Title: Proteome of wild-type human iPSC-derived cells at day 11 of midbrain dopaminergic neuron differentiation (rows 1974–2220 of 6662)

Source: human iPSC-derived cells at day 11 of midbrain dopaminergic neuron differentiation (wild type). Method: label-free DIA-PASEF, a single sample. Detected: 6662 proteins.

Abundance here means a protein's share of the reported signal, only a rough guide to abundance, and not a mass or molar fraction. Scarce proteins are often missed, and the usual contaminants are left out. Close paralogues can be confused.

1974. DSG2 Desmoglein-2	88 ppm
1975. ARF6 ADP-ribosylation factor 6	88 ppm
1976. ME2 NAD-dependent malic enzyme, mitochondrial	88 ppm
1977. DNAJC5 DnaJ homolog subfamily C member 5	88 ppm
1978. SUCLG1 Succinate--CoA ligase [ADP/GDP-forming] subunit alpha, mitochondrial	88 ppm
1979. RABL6 Rab-like protein 6	88 ppm
1980. GYS1 Glycogen [starch] synthase, muscle	88 ppm
1981. MAP7D1 MAP7 domain-containing protein 1	88 ppm
1982. IGFBP2 Insulin-like growth factor-binding protein 2	88 ppm
1983. GTF3C1 General transcription factor 3C polypeptide 1	88 ppm
1984. CAPG Macrophage-capping protein	88 ppm
1985. SMC2 Structural maintenance of chromosomes protein 2	88 ppm
1986. EXOSC6 Exosome complex component MTR3	88 ppm
1987. CTNNBL1 Beta-catenin-like protein 1	88 ppm
1988. USP7 Ubiquitin carboxyl-terminal hydrolase 7	87 ppm
1989. HAUS7 HAUS augmin-like complex subunit 7	87 ppm
1990. C1orf198 Uncharacterized protein C1orf198	87 ppm
1991. ABHD10 Palmitoyl-protein thioesterase ABHD10, mitochondrial	87 ppm
1992. RCOR1 REST corepressor 1	87 ppm
1993. COPS2 COP9 signalosome complex subunit 2	87 ppm
1994. SLC35B2 Adenosine 3'-phospho 5'-phosphosulfate transporter 1	87 ppm
1995. IWS1 Protein IWS1 homolog	87 ppm
1996. ALDH4A1 Delta-1-pyrroline-5-carboxylate dehydrogenase, mitochondrial	87 ppm
1997. CTSZ Cathepsin Z	87 ppm
1998. SCCPDH Saccharopine dehydrogenase-like oxidoreductase	87 ppm
1999. TCERG1 Transcription elongation regulator 1	87 ppm
2000. SOD1 Superoxide dismutase [Cu-Zn]	87 ppm
2001. DAB2 Disabled homolog 2	87 ppm
2002. ATP1A2 Sodium/potassium-transporting ATPase subunit alpha-2	87 ppm
2003. UPF1 Regulator of nonsense transcripts 1	87 ppm
2004. ASPH Aspartyl/asparaginyl beta-hydroxylase	87 ppm
2005. TAF2 Transcription initiation factor TFIID subunit 2	87 ppm
2006. GPX1 Glutathione peroxidase 1	87 ppm
2007. CLIP1 CAP-Gly domain-containing linker protein 1	87 ppm
2008. ASCC3 Activating signal cointegrator 1 complex subunit 3	87 ppm
2009. NOL6 Nucleolar protein 6	86 ppm
2010. VIRMA Protein virilizer homolog	86 ppm
2011. MED15 Mediator of RNA polymerase II transcription subunit 15	86 ppm
2012. CD81 CD81 antigen	86 ppm
2013. LRP2 Low-density lipoprotein receptor-related protein 2	86 ppm
2014. LUC7L Putative RNA-binding protein Luc7-like 1	86 ppm
2015. GRIPAP1 GRIP1-associated protein 1	86 ppm
2016. HINT2 Adenosine 5'-monophosphoramidase HINT2	86 ppm
2017. SLC25A18 Mitochondrial glutamate carrier 2	86 ppm
2018. ERCC6L DNA excision repair protein ERCC-6-like	86 ppm
2019. USP48 Ubiquitin carboxyl-terminal hydrolase 48	86 ppm
2020. TMEM43 Transmembrane protein 43	86 ppm
2021. SCFD1 Sec1 family domain-containing protein 1	86 ppm
2022. SMC4 Structural maintenance of chromosomes protein 4	86 ppm
2023. DNPEP Aspartyl aminopeptidase	86 ppm
2024. LANCL1 Glutathione S-transferase LANCL1	86 ppm
2025. NUP107 Nuclear pore complex protein Nup107	86 ppm
2026. CSTF1 Cleavage stimulation factor subunit 1	86 ppm
2027. DOCK1 Dedicator of cytokinesis protein 1	86 ppm
2028. PAX3 Paired box protein Pax-3	86 ppm
2029. YIPF5 Protein YIPF5	86 ppm
2030. CASP3 Caspase-3	86 ppm
2031. AFDN Afadin	86 ppm
2032. CNP 2',3'-cyclic-nucleotide 3'-phosphodiesterase	86 ppm
2033. CNPY3 Protein canopy homolog 3	85 ppm
2034. LSM14B Protein LSM14 homolog B	85 ppm
2035. COPS7A COP9 signalosome complex subunit 7a	85 ppm
2036. PRKAR1A cAMP-dependent protein kinase type I-alpha regulatory subunit	85 ppm
2037. CAPN2 Calpain-2 catalytic subunit	85 ppm
2038. MPST 3-mercaptopyruvate sulfurtransferase	85 ppm
2039. RPS6KA3 Ribosomal protein S6 kinase alpha-3	85 ppm
2040. ASPSCR1 Tether containing UBX domain for GLUT4	85 ppm
2041. SH3GLB1 Endophilin-B1	85 ppm
2042. TNKS1BP1 182 kDa tankyrase-1-binding protein	85 ppm
2043. PYCR2 Pyrroline-5-carboxylate reductase 2	85 ppm
2044. IRF2BPL Probable E3 ubiquitin-protein ligase IRF2BPL	85 ppm
2045. TPD52 Tumor protein D52	85 ppm
2046. NEK9 Serine/threonine-protein kinase Nek9	85 ppm
2047. PRIM2 DNA primase large subunit	85 ppm
2048. PHIP PH-interacting protein	85 ppm
2049. COPS3 COP9 signalosome complex subunit 3	85 ppm
2050. BRCA1 Breast cancer type 1 susceptibility protein	85 ppm
2051. PPIL4 Peptidyl-prolyl cis-trans isomerase-like 4	84 ppm
2052. FERMT2 Fermitin family homolog 2	84 ppm
2053. TST Thiosulfate sulfurtransferase	84 ppm
2054. PPIF Peptidyl-prolyl cis-trans isomerase F, mitochondrial	84 ppm
2055. ADPRS ADP-ribosylhydrolase ARH3	84 ppm
2056. ARID1B AT-rich interactive domain-containing protein 1B	84 ppm
2057. AKAP13 A-kinase anchor protein 13	84 ppm
2058. ZNF143 Zinc finger protein 143	84 ppm
2059. DNAJC7 DnaJ homolog subfamily C member 7	84 ppm
2060. LMAN1 Protein ERGIC-53	84 ppm
2061. MTHFD2 Bifunctional methylenetetrahydrofolate dehydrogenase/cyclohydrolase, mitochondrial	84 ppm
2062. DLGAP4 Disks large-associated protein 4	84 ppm
2063. OTUD6B Deubiquitinase OTUD6B	84 ppm
2064. ACTMAP Actin maturation protease	84 ppm
2065. AKAP9 A-kinase anchor protein 9	84 ppm
2066. TOMM70 Mitochondrial import receptor subunit TOM70	84 ppm
2067. TTC9C Tetratricopeptide repeat protein 9C	84 ppm
2068. RIPK1 Receptor-interacting serine/threonine-protein kinase 1	84 ppm
2069. RPP38 Ribonuclease P protein subunit p38	84 ppm
2070. CLPX ATP-dependent clpX-like chaperone, mitochondrial	83 ppm
2071. EIF4G2 Eukaryotic translation initiation factor 4 gamma 2	83 ppm
2072. NCDN Neurochondrin	83 ppm
2073. FAM50A Protein FAM50A	83 ppm
2074. GLMN Glomulin	83 ppm
2075. GIPC1 PDZ domain-containing protein GIPC1	83 ppm
2076. DDRGK1 DDRGK domain-containing protein 1	83 ppm
2077. PES1 Pescadillo homolog	83 ppm
2078. RBM27 RNA-binding protein 27	83 ppm
2079. GPCPD1 Glycerophosphocholine phosphodiesterase GPCPD1	83 ppm
2080. ASH2L Set1/Ash2 histone methyltransferase complex subunit ASH2	83 ppm
2081. TLE3 Transducin-like enhancer protein 3	83 ppm
2082. TRA2A Transformer-2 protein homolog alpha	83 ppm
2083. NNT NAD(P) transhydrogenase, mitochondrial	83 ppm
2084. RPRD1A Regulation of nuclear pre-mRNA domain-containing protein 1A	83 ppm
2085. CLPB Mitochondrial disaggregase	83 ppm
2086. AFG3L2 Mitochondrial inner membrane m-AAA protease component AFG3L2	83 ppm
2087. PPP4R3A Serine/threonine-protein phosphatase 4 regulatory subunit 3A	83 ppm
2088. DTYMK Thymidylate kinase	83 ppm
2089. SNRNP40 U5 small nuclear ribonucleoprotein 40 kDa protein	83 ppm
2090. ODC1 Ornithine decarboxylase	83 ppm
2091. CBFB Core-binding factor subunit beta	82 ppm
2092. ZPR1 Zinc finger protein ZPR1	82 ppm
2093. MAPK14 Mitogen-activated protein kinase 14	82 ppm
2094. SNF8 Vacuolar-sorting protein SNF8	82 ppm
2095. SLC7A5 Large neutral amino acids transporter small subunit 1	82 ppm
2096. TBC1D24 TBC1 domain family member 24	82 ppm
2097. ATOX1 Copper transport protein ATOX1	82 ppm
2098. HELLS Lymphoid-specific helicase	82 ppm
2099. BCL7C B-cell CLL/lymphoma 7 protein family member C	82 ppm
2100. TBCD Tubulin-specific chaperone D	82 ppm
2101. UCHL5 Ubiquitin carboxyl-terminal hydrolase isozyme L5	82 ppm
2102. NUP133 Nuclear pore complex protein Nup133	82 ppm
2103. ZFR Zinc finger RNA-binding protein	82 ppm
2104. DNAAF5 Dynein axonemal assembly factor 5	82 ppm
2105. POLR2B DNA-directed RNA polymerase II subunit RPB2	82 ppm
2106. BCCIP BRCA2 and CDKN1A-interacting protein	82 ppm
2107. ARFGAP3 ADP-ribosylation factor GTPase-activating protein 3	82 ppm
2108. CIT Citron Rho-interacting kinase	82 ppm
2109. HSPA13 Heat shock 70 kDa protein 13	81 ppm
2110. RRAGB Ras-related GTP-binding protein B	81 ppm
2111. OGT UDP-N-acetylglucosamine--peptide N-acetylglucosaminyltransferase 110 kDa subunit	81 ppm
2112. CERS4 Ceramide synthase 4	81 ppm
2113. NSDHL Sterol-4-alpha-carboxylate 3-dehydrogenase, decarboxylating	81 ppm
2114. NIPSNAP2 Protein NipSnap homolog 2	81 ppm
2115. SYMPK Symplekin	81 ppm
2116. KIF5C Kinesin heavy chain isoform 5C	81 ppm
2117. SETDB1 Histone-lysine N-methyltransferase SETDB1	81 ppm
2118. GORASP2 Golgi reassembly-stacking protein 2	81 ppm
2119. PRPF4 U4/U6 small nuclear ribonucleoprotein Prp4	81 ppm
2120. CSNK2A2 Casein kinase II subunit alpha'	81 ppm
2121. RBM10 RNA-binding protein 10	81 ppm
2122. RFC5 Replication factor C subunit 5	81 ppm
2123. ACYP1 Acylphosphatase-1	81 ppm
2124. CUL1 Cullin-1	81 ppm
2125. HOOK1 Protein Hook homolog 1	81 ppm
2126. CPSF3 Cleavage and polyadenylation specificity factor subunit 3	80 ppm
2127. NCAPH Condensin complex subunit 2	80 ppm
2128. UBXN1 UBX domain-containing protein 1	80 ppm
2129. PAXBP1 PAX3- and PAX7-binding protein 1	80 ppm
2130. ZNF521 Zinc finger protein 521	80 ppm
2131. PHF5A PHD finger-like domain-containing protein 5A	80 ppm
2132. SCPEP1 Retinoid-inducible serine carboxypeptidase	80 ppm
2133. SART1 U4/U6.U5 tri-snRNP-associated protein 1	80 ppm
2134. BYSL Bystin	80 ppm
2135. LDB1 LIM domain-binding protein 1	80 ppm
2136. CHMP5 Charged multivesicular body protein 5	80 ppm
2137. PRPS2 Ribose-phosphate pyrophosphokinase 2	80 ppm
2138. RFC3 Replication factor C subunit 3	80 ppm
2139. SRGAP1 SLIT-ROBO Rho GTPase-activating protein 1	80 ppm
2140. PARD3 Partitioning defective 3 homolog	80 ppm
2141. EXOSC8 Exosome complex component RRP43	80 ppm
2142. BASP1 Brain acid soluble protein 1	79 ppm
2143. SEC63 Translocation protein SEC63 homolog	79 ppm
2144. ATRX Transcriptional regulator ATRX	79 ppm
2145. VPS33B Vacuolar protein sorting-associated protein 33B	79 ppm
2146. UACA Uveal autoantigen with coiled-coil domains and ankyrin repeats	79 ppm
2147. SELENOF Selenoprotein F	79 ppm
2148. CCN2 CCN family member 2	79 ppm
2149. NHLRC2 NHL repeat-containing protein 2	79 ppm
2150. PTAR1 Protein prenyltransferase alpha subunit repeat-containing protein 1	79 ppm
2151. MTA1 Metastasis-associated protein MTA1	79 ppm
2152. POLR2E DNA-directed RNA polymerases I, II, and III subunit RPABC1	79 ppm
2153. TAGLN3 Transgelin-3	79 ppm
2154. CNTN2 Contactin-2	79 ppm
2155. ZNG1B/ZNG1A Zinc-regulated GTPase metalloprotein activator 1B	79 ppm
2156. IRF2BP1 Interferon regulatory factor 2-binding protein 1	79 ppm
2157. HLA-A HLA class I histocompatibility antigen, A alpha chain	79 ppm
2158. NSMCE2 E3 SUMO-protein ligase NSE2	79 ppm
2159. IFT122 Intraflagellar transport protein 122 homolog	79 ppm
2160. VPS33A Vacuolar protein sorting-associated protein 33A	78 ppm
2161. PAPOLG Poly(A) polymerase gamma	78 ppm
2162. THOP1 Thimet oligopeptidase	78 ppm
2163. PRKCA Protein kinase C alpha type	78 ppm
2164. NME7 Nucleoside diphosphate kinase homolog 7	78 ppm
2165. GNL1 Guanine nucleotide-binding protein-like 1	78 ppm
2166. URB2 Unhealthy ribosome biogenesis protein 2 homolog	78 ppm
2167. NUCB2 Nucleobindin-2	78 ppm
2168. PALS2 Protein PALS2	78 ppm
2169. EMC8 ER membrane protein complex subunit 8	78 ppm
2170. FBXO2 F-box only protein 2	78 ppm
2171. MTREX Exosome RNA helicase MTR4	78 ppm
2172. ATM Serine-protein kinase ATM	78 ppm
2173. LRRC4B Leucine-rich repeat-containing protein 4B	78 ppm
2174. DPF2 Zinc finger protein ubi-d4	78 ppm
2175. ANXA3 Annexin A3	78 ppm
2176. PMS2 Mismatch repair endonuclease PMS2	78 ppm
2177. LAMB2 Laminin subunit beta-2	78 ppm
2178. MYOF Myoferlin	78 ppm
2179. PPP1R12A Protein phosphatase 1 regulatory subunit 12A	78 ppm
2180. IPO9 Importin-9	77 ppm
2181. DNMT3B DNA (cytosine-5)-methyltransferase 3B	77 ppm
2182. HIP1 Huntingtin-interacting protein 1	77 ppm
2183. RHOB Rho-related GTP-binding protein RhoB	77 ppm
2184. SH3BP1 SH3 domain-binding protein 1	77 ppm
2185. TOLLIP Toll-interacting protein	77 ppm
2186. TSEN34 tRNA-splicing endonuclease subunit Sen34	77 ppm
2187. LZIC Protein LZIC	77 ppm
2188. NELFCD Negative elongation factor C/D	77 ppm
2189. FRG1 Protein FRG1	77 ppm
2190. RBM25 RNA-binding protein 25	77 ppm
2191. RRP15 RRP15-like protein	77 ppm
2192. IFITM3 Interferon-induced transmembrane protein 3	77 ppm
2193. WASHC3 WASH complex subunit 3	77 ppm
2194. YTHDF3 YTH domain-containing family protein 3	77 ppm
2195. PCYOX1L Prenylcysteine oxidase 1-like	77 ppm
2196. CD59 CD59 glycoprotein	77 ppm
2197. CYB5R1 NADH-cytochrome b5 reductase 1	77 ppm
2198. GPC2 Glypican-2	76 ppm
2199. ADI1 Acireductone dioxygenase	76 ppm
2200. ALDH6A1 Methylmalonate-semialdehyde/malonate-semialdehyde dehydrogenase [acylating], mitochondrial	76 ppm
2201. USP9X Ubiquitin carboxyl-terminal hydrolase 9X	76 ppm
2202. YKT6 Synaptobrevin homolog YKT6	76 ppm
2203. RAD50 DNA repair protein RAD50	76 ppm
2204. NIT2 Omega-amidase NIT2	76 ppm
2205. PRPF31 U4/U6 small nuclear ribonucleoprotein Prp31	76 ppm
2206. KLC4 Kinesin light chain 4	76 ppm
2207. RAB3D Ras-related protein Rab-3D	76 ppm
2208. NDUFS3 NADH dehydrogenase [ubiquinone] iron-sulfur protein 3, mitochondrial	76 ppm
2209. KDSR 3-ketodihydrosphingosine reductase	76 ppm
2210. NUP88 Nuclear pore complex protein Nup88	76 ppm
2211. TASOR2 Protein TASOR 2	76 ppm
2212. TOR1AIP2 Torsin-1A-interacting protein 2	76 ppm
2213. QKI KH domain-containing RNA-binding protein QKI	76 ppm
2214. GAPVD1 GTPase-activating protein and VPS9 domain-containing protein 1	76 ppm
2215. DHCR24 Delta(24)-sterol reductase	76 ppm
2216. CLUH Clustered mitochondria protein homolog	76 ppm
2217. CMAS N-acylneuraminate cytidylyltransferase	76 ppm
2218. CPOX Oxygen-dependent coproporphyrinogen-III oxidase, mitochondrial	76 ppm
2219. CPD Carboxypeptidase D	76 ppm
2220. TJP1 Tight junction protein 1	75 ppm